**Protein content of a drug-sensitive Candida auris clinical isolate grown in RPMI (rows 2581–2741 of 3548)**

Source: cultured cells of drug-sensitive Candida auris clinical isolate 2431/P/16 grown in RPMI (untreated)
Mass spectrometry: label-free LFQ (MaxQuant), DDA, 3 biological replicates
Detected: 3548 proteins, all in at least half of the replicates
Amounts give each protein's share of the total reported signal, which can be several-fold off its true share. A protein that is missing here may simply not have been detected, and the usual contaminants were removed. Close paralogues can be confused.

2581. Histone domain-containing protein (B9J08_002881) [A0A2H0ZLX5] | 24 ppm
2582. PAN2-PAN3 deadenylation complex subunit PAN3 (PAN3) [A0A2H1A7K9] | 24 ppm
2583. Protein AF-9 homolog (YAF9) [A0A2H0ZID4] | 24 ppm
2584. N-acetyltransferase domain-containing protein (B9J08_002076) [A0A2H0ZWB1] | 24 ppm
2585. Inositol-3-phosphate synthase (B9J08_002762) [A0A2H0ZKQ1] | 24 ppm
2586. AAA+ ATPase domain-containing protein (B9J08_004850) [A0A2H0ZHZ6] | 24 ppm
2587. Uncharacterized protein (B9J08_002007) [A0A2H0ZW60] | 24 ppm
2588. Lysophospholipase (B9J08_004010) [A0A2H0ZP29] | 24 ppm
2589. MFS domain-containing protein (B9J08_002249) [A0A2H0ZUY5] | 24 ppm
2590. Dipeptidyl aminopeptidase (B9J08_002151) [A0A2H1A1G0] | 24 ppm
2591. Protein kinase domain-containing protein (B9J08_000753) [A0A2H1A5V1] | 24 ppm
2592. BSD domain-containing protein (B9J08_001378) [A0A2H1A2V9] | 24 ppm
2593. DUF1753-domain-containing protein (B9J08_000247) [A0A2H1A2Y3] | 24 ppm
2594. Major facilitator superfamily (MFS) profile domain-containing protein (B9J08_002434) [A0A2H0ZVI5] | 24 ppm
2595. Histone-lysine N-methyltransferase, H3 lysine-36 specific (B9J08_003450) [A0A2H0ZMJ0] | 24 ppm
2596. Uncharacterized protein (B9J08_003324) [A0A2H0ZM61] | 24 ppm
2597. Uncharacterized protein (B9J08_004911) [A0A2H0ZC51] | 24 ppm
2598. Chromatin-remodeling ATPase INO80 (B9J08_001972) [A0A2H0ZW56] | 24 ppm
2599. Non-specific serine/threonine protein kinase (B9J08_000103) [A0A2H1A706] | 23 ppm
2600. Uncharacterized protein (B9J08_001284) [A0A2H1A1I3] | 23 ppm
2601. Mediator of RNA polymerase II transcription subunit 7 (B9J08_002370) [A0A2H0ZX68] | 23 ppm
2602. 4HBT domain-containing protein (B9J08_005019) [A0A2H0ZCG2] | 23 ppm
2603. 37S ribosomal protein mrp10, mitochondrial (B9J08_002934) [A0A2H0ZL66] | 23 ppm
2604. Calcineurin-like phosphoesterase domain-containing protein (B9J08_000630) [A0A2H1A6C7] | 23 ppm
2605. Anaphase-promoting complex subunit 4 WD40 domain-containing protein (B9J08_004220) [A0A2H0ZIC1] | 23 ppm
2606. AIP3 domain-containing protein (B9J08_004233) [A0A2H0ZIE5] | 23 ppm
2607. Ribosomal protein L30 (B9J08_002622) [A0A2H0ZL26] | 23 ppm
2608. ATP-dependent rRNA helicase RRP3 (B9J08_003688) [A0A2H0ZN59] | 23 ppm
2609. Ras-GAP domain-containing protein (B9J08_000443) [A0A2H1A8V7] | 23 ppm
2610. Cell wall synthesis protein KRE9 (B9J08_000049) [A0A2H1A7U2] | 23 ppm
2611. Uncharacterized protein (B9J08_000963) [A0A2H1A6H3] | 23 ppm
2612. 4-methyl-5-beta-hydroxyethylthiazole kinase (B9J08_001205) [A0A2H1A179] | 23 ppm
2613. Peptidase A1 domain-containing protein (B9J08_002149) [A0A2H0ZWJ1] | 23 ppm
2614. Uncharacterized protein (B9J08_002318) [A0A2H0ZV47] | 23 ppm
2615. ANK_REP_REGION domain-containing protein (B9J08_002805) [A0A2H0ZKQ4] | 23 ppm
2616. Protein YAE1 (B9J08_005416) [A0A2H0ZDL5] | 23 ppm
2617. Carn_acyltransf domain-containing protein (B9J08_003231) [A0A2H0ZTW0] | 23 ppm
2618. Uncharacterized protein (B9J08_002811) [A0A2H0ZRC2] | 23 ppm
2619. CRAL-TRIO domain-containing protein (B9J08_003967) [A0A2H0ZQ94] | 23 ppm
2620. Major facilitator superfamily (MFS) profile domain-containing protein (B9J08_004448) [A0A2H0ZIZ8] | 23 ppm
2621. Protein-tyrosine-phosphatase (B9J08_005422) [A0A2H0ZDL9] | 23 ppm
2622. Thioredoxin-like_fold domain-containing protein (B9J08_000343) [A0A2H1A7P2] | 23 ppm
2623. Importin N-terminal domain-containing protein (B9J08_001992) [A0A2H0ZW61] | 23 ppm
2624. Glutaredoxin (B9J08_002920) [A0A2H0ZLY8] | 23 ppm
2625. Phosphatidic acid phosphatase type 2/haloperoxidase domain-containing protein (B9J08_001000) [A0A2H1A4Y7] | 23 ppm
2626. Kinase (B9J08_002400) [A0A2H0ZWF1] | 23 ppm
2627. Transcription factor BYE1 (B9J08_002128) [A0A2H0ZPS4] | 23 ppm
2628. DUF155 domain-containing protein (B9J08_002631) [A0A2H0ZK60] | 23 ppm
2629. Putative transferase CAF17, mitochondrial (B9J08_000445) [A0A2H1A7X0] | 23 ppm
2630. Elongator complex protein 3 (B9J08_001912) [A0A2H0ZQF2] | 23 ppm
2631. Pre-rRNA-processing protein RIX1 (B9J08_005222) [A0A2H0ZD19] | 23 ppm
2632. Mediator of RNA polymerase II transcription subunit 9 (MED9) [A0A2H0ZC59] | 23 ppm
2633. Uncharacterized protein (B9J08_001895) [A0A2H0ZRW9] | 23 ppm
2634. BPL/LPL catalytic domain-containing protein (B9J08_004120) [A0A2H0ZI29] | 22 ppm
2635. Mediator of RNA polymerase II transcription subunit 17 (MED17) [A0A2H0ZN46] | 22 ppm
2636. Delta 8-(E)-sphingolipid desaturase (B9J08_005054) [A0A2H0ZCK2] | 22 ppm
2637. DAGKc domain-containing protein (B9J08_002662) [A0A2H0ZK91] | 22 ppm
2638. Mmc1 C-terminal domain-containing protein (B9J08_002200) [A0A2H0ZWQ1] | 22 ppm
2639. AA_permease domain-containing protein (B9J08_005360) [A0A2H0ZDF3] | 22 ppm
2640. Methyltransferase-like protein (B9J08_000942) [A0A2H1A6F3] | 22 ppm
2641. CN hydrolase domain-containing protein (B9J08_002867) [A0A2H0ZRH2] | 22 ppm
2642. Myosin motor domain-containing protein (B9J08_001463) [A0A2H1A210] | 22 ppm
2643. Dsl1_C domain-containing protein (B9J08_001042) [A0A2H1A7H2] | 22 ppm
2644. Uncharacterized protein (B9J08_002267) [A0A2H0ZW16] | 22 ppm
2645. Uncharacterized protein (B9J08_002709) [A0A2H0ZKJ7] | 22 ppm
2646. DNA helicase (B9J08_003013) [A0A2H0ZM78] | 22 ppm
2647. Uncharacterized protein (B9J08_003241) [A0A2H0ZTX0] | 22 ppm
2648. Uncharacterized protein (B9J08_000405) [A0A2H1A399] | 22 ppm
2649. Transcription initiation factor IIB (B9J08_002580) [A0A2H0ZXP5] | 22 ppm
2650. WD_REPEATS_REGION domain-containing protein (B9J08_001623) [A0A2H0ZZ01] | 22 ppm
2651. Ribosome biogenesis protein ALB1 (B9J08_000894) [A0A2H1A681] | 22 ppm
2652. Phosphodiesterase (B9J08_003265) [A0A2H0ZSM8] | 22 ppm
2653. Omp85 domain-containing protein (B9J08_002097) [A0A2H0ZWG1] | 22 ppm
2654. Amidohydrolase-related domain-containing protein (B9J08_005028) [A0A2H0ZCH6] | 22 ppm
2655. DNA helicase (B9J08_002984) [A0A2H0ZRU8] | 22 ppm
2656. Choline_kin_N domain-containing protein (B9J08_004440) [A0A2H0ZJY4] | 22 ppm
2657. Uncharacterized protein (B9J08_000521) [A0A2H1A539] | 22 ppm
2658. 2-dehydropantoate 2-reductase (B9J08_000989) [A0A2H1A6I2] | 22 ppm
2659. Glycoside hydrolase family 5 domain-containing protein (B9J08_001475) [A0A2H1A234] | 22 ppm
2660. Non-specific serine/threonine protein kinase (B9J08_001138) [A0A2H0ZZY1] | 22 ppm
2661. General negative regulator of transcription subunit 4 (B9J08_002649) [A0A2H0ZKC5] | 22 ppm
2662. Uncharacterized protein (B9J08_003729) [A0A2H0ZNF2] | 22 ppm
2663. Uncharacterized protein (B9J08_000966) [A0A2H1A6E6] | 22 ppm
2664. Metallophos domain-containing protein (B9J08_005332) [A0A2H0ZEA3] | 22 ppm
2665. LisH domain-containing protein (B9J08_003679) [A0A2H0ZN99] | 22 ppm
2666. OBG-type G domain-containing protein (B9J08_004049) [A0A2H0ZQK5] | 22 ppm
2667. Uncharacterized protein (B9J08_000034) [A0A2H1A6U0] | 22 ppm
2668. AP-3 complex subunit delta (B9J08_005049) [A0A2H0ZCJ3] | 22 ppm
2669. mRNA-capping enzyme subunit beta (B9J08_000979) [A0A2H1A6H2] | 22 ppm
2670. Peptidase_M3 domain-containing protein (B9J08_000523) [A0A2H1A542] | 22 ppm
2671. Very-long-chain (3R)-3-hydroxyacyl-CoA dehydratase (B9J08_004543) [A0A2H0ZFT0] | 22 ppm
2672. 60S ribosomal subunit assembly/export protein LOC1 (B9J08_000207) [A0A2H1A7A9] | 22 ppm
2673. FGGY_C domain-containing protein (B9J08_003203) [A0A2H0ZLY7] | 22 ppm
2674. FAD-binding FR-type domain-containing protein (B9J08_004671) [A0A2H0ZGA7] | 22 ppm
2675. U2 small nuclear ribonucleoprotein A (B9J08_004876) [A0A2H0ZGU4] | 22 ppm
2676. Aspartate-tRNA ligase (B9J08_001999) [A0A2H0ZWZ2] | 22 ppm
2677. Pre-mRNA-splicing factor ATP-dependent RNA helicase PRP16 (B9J08_004094) [A0A2H0ZPA9] | 22 ppm
2678. tRNA 4-demethylwyosine synthase (AdoMet-dependent) (B9J08_003713) [A0A2H0ZP50] | 22 ppm
2679. Uncharacterized protein (B9J08_001548) [A0A2H0ZXS5] | 22 ppm
2680. Mis12 domain-containing protein (B9J08_001009) [A0A2H1A5Z5] | 22 ppm
2681. ATPase (B9J08_000924) [A0A2H1A6B1] | 22 ppm
2682. Trafficking protein particle complex subunit (B9J08_000941) [A0A2H1A4Q8] | 22 ppm
2683. C2H2-type domain-containing protein (B9J08_000974) [A0A2H1A6H1] | 21 ppm
2684. Arrestin_C domain-containing protein (B9J08_002178) [A0A2H0ZWP3] | 21 ppm
2685. Uncharacterized protein (B9J08_000532) [A0A2H1A544] | 21 ppm
2686. Protein kinase domain-containing protein (B9J08_000881) [A0A2H1A693] | 21 ppm
2687. Mitochondrial peculiar membrane protein 1 (B9J08_000358) [A0A2H1A7P6] | 21 ppm
2688. ABC transporter domain-containing protein (B9J08_000032) [A0A2H1A6T7] | 21 ppm
2689. tRNA pseudouridine(38-40) synthase (B9J08_002338) [A0A2H0ZW47] | 21 ppm
2690. Uncharacterized protein (B9J08_001028) [A0A2H1A6P0] | 21 ppm
2691. Amino acid permease (B9J08_003049) [A0A2H0ZTE6] | 21 ppm
2692. Kinetochore protein SPC25 (B9J08_004258) [A0A2H0ZIJ4] | 21 ppm
2693. Uncharacterized protein (B9J08_003958) [A0A2H0ZNX8] | 21 ppm
2694. Helicase SWR1 (B9J08_001149) [A0A2H1A1Y7] | 21 ppm
2695. Mediator of RNA polymerase II transcription subunit 19 (MED19) [A0A2H0ZEH9] | 21 ppm
2696. Adaptin_N domain-containing protein (B9J08_004349) [A0A2H0ZIQ1] | 21 ppm
2697. AB hydrolase-1 domain-containing protein (B9J08_001291) [A0A2H1A1I5] | 21 ppm
2698. DNA mismatch repair protein (B9J08_002030) [A0A2H0ZXA1] | 21 ppm
2699. Protein kinase domain-containing protein (B9J08_002445) [A0A2H0ZXB3] | 21 ppm
2700. WD_REPEATS_REGION domain-containing protein (B9J08_002741) [A0A2H0ZKJ1] | 21 ppm
2701. Uncharacterized protein (B9J08_003997) [A0A2H0ZP33] | 21 ppm
2702. Nicotinamide-nucleotide adenylyltransferase (B9J08_002039) [A0A2H0ZX45] | 21 ppm
2703. F-box domain-containing protein (B9J08_004492) [A0A2H0ZHX6] | 21 ppm
2704. FeS_assembly_P domain-containing protein (B9J08_001029) [A0A2H1A6N5] | 21 ppm
2705. PIN domain-containing protein (B9J08_002665) [A0A2H0ZQT4] | 21 ppm
2706. Peptide:N-glycanase 1 (B9J08_001795) [A0A2H0ZYH9] | 21 ppm
2707. Uncharacterized protein (B9J08_001485) [A0A2H0ZZ16] | 21 ppm
2708. RNA helicase (B9J08_002193) [A0A2H0ZXW6] | 21 ppm
2709. GPN-loop GTPase (B9J08_005468) [A0A2H0ZDR7] | 21 ppm
2710. Protein SDA1 (B9J08_005120) [A0A2H0ZCS1] | 21 ppm
2711. Ribonuclease (B9J08_004736) [A0A2H0ZGF2] | 21 ppm
2712. DUF1741 domain-containing protein (B9J08_005104) [A0A2H0ZDJ4] | 21 ppm
2713. MHD domain-containing protein (B9J08_000518) [A0A2H1A613] | 21 ppm
2714. [RNA-polymerase]-subunit kinase (B9J08_004340) [A0A2H0ZJX3] | 21 ppm
2715. DNA-directed DNA polymerase (B9J08_004301) [A0A2H0ZIP3] | 21 ppm
2716. Uncharacterized protein (B9J08_002939) [A0A2H0ZL51] | 21 ppm
2717. Cleavage and polyadenylation specificity factor subunit 2 (B9J08_002347) [A0A2H0ZVA7] | 21 ppm
2718. Protein PNS1 (B9J08_002588) [A0A2H0ZK62] | 21 ppm
2719. Uncharacterized protein (B9J08_003204) [A0A2H0ZLV4] | 21 ppm
2720. Ornithine cyclodeaminase (B9J08_004778) [A0A2H0ZGJ2] | 21 ppm
2721. Flavin_Reduct domain-containing protein (B9J08_002782) [A0A2H0ZKS3] | 21 ppm
2722. Seipin (B9J08_004442) [A0A2H0ZJ10] | 21 ppm
2723. SH3 domain-containing protein (B9J08_002139) [A0A2H0ZWH9] | 21 ppm
2724. TAFII28 domain-containing protein (B9J08_003842) [A0A2H0ZNR4] | 20 ppm
2725. Uncharacterized protein (B9J08_005306) [A0A2H0ZD98] | 20 ppm
2726. O-acyltransferase (B9J08_002807) [A0A2H0ZLP4] | 20 ppm
2727. PLD phosphodiesterase domain-containing protein (B9J08_005052) [A0A2H0ZDE3] | 20 ppm
2728. DUF3835 domain-containing protein (B9J08_004703) [A0A2H0ZGC3] | 20 ppm
2729. C2H2-type domain-containing protein (B9J08_003060) [A0A2H0ZLG5] | 20 ppm
2730. 2,3-cyclic-nucleotide 3-phosphodiesterase (B9J08_005135) [A0A2H0ZDM3] | 20 ppm
2731. Threonyl-tRNA synthetase (B9J08_003256) [A0A2H0ZM03] | 20 ppm
2732. USP domain-containing protein (B9J08_000611) [A0A2H1A6D6] | 20 ppm
2733. WSC domain-containing protein (B9J08_002738) [A0A2H0ZR44] | 20 ppm
2734. Amino acid transporter transmembrane domain-containing protein (B9J08_000080) [A0A2H1A3L0] | 20 ppm
2735. WD_REPEATS_REGION domain-containing protein (B9J08_003939) [A0A2H0ZNX6] | 20 ppm
2736. GPI ethanolamine phosphate transferase 3 (B9J08_000731) [A0A2H1A5S8] | 20 ppm
2737. MAP kinase kinase kinase (B9J08_005216) [A0A2H0ZFY8] | 20 ppm
2738. Inner kinetochore subunit AME1 domain-containing protein (B9J08_004760) [A0A2H0ZH87] | 20 ppm
2739. Mitochondrial outer membrane transport complex Sam37/metaxin N-terminal domain-containing protein (B9J08_001187) [A0A2H1A147] | 20 ppm
2740. Uncharacterized protein (B9J08_003875) [A0A2H0ZU99] | 20 ppm
2741. DNA repair and recombination protein RAD52 (B9J08_000514) [A0A2H1A555] | 20 ppm